# gcvPB Probable glycine dehydrogenase (decarboxylating) subunit 2, Clostridioides difficile

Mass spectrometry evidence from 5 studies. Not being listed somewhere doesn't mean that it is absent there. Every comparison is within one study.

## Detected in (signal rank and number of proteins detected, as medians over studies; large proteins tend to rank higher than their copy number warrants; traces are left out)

- spores	rank 180 of 1100 (1 study)
- cultured cells (Clostridioides difficile with Agathobacter rectalis)	rank 330 of 1700 (1 study)
- cultured cells	rank 680 of 1700 (2 studies, 270 to 1100)

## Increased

- spores vs vegetative cells, in spores of Clostridioides difficile 630 vs vegetative cells of Clostridioides difficile 630 grown in culture: 12× (n=3)

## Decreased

- co-culture with Bifidobacterium longum (separated by transwell membrane, 10 h) vs monoculture, in Clostridioides difficile ATCC 9689 cells grown in RCM medium in a transwell bottom chamber: 1.8× (n=4)